## PBANKA_0906400, 60S ribosomal protein L35ae, putative in Plasmodium berghei

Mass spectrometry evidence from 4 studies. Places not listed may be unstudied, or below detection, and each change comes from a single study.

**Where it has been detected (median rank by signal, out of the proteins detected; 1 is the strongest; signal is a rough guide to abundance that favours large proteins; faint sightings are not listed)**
schizonts	rank 440 of 1800 (1 study)
zygotes	rank 420 of 1200 (1 study)
salivary gland (Anopheles gambiae with Plasmodium berghei)	rank 1100 of 3000 (1 study)

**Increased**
Plasmodium berghei infection vs uninfected, in salivary glands of adult female Anopheles gambiae mosquitoes: quantified only in P. berghei infected (n=3)

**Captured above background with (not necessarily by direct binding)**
mCherry-PP1c pull-down vs wild-type control pull-down, in anti-RFP pull-downs from Plasmodium berghei ANKA schizonts: 4x (n=5)